# ZIK1 – Zinc finger protein interacting with ribonucleoprotein K, Homo sapiens

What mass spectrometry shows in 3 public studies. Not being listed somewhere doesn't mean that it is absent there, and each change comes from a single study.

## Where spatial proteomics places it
* nucleus — NCI-H1975 cells, NCI-H2009 cells

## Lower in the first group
* induced hepatocytes vs iPSCs, both control [induced hepatocytes differentiated from human iPSCs in culture vs human induced pluripotent stem cells]: quantified only in iPSC control (n=5)
* day 17 of differentiation vs day 0 [human induced pluripotent stem cells differentiated into keratinocytes in culture]: quantified only in Day 0 (n=5)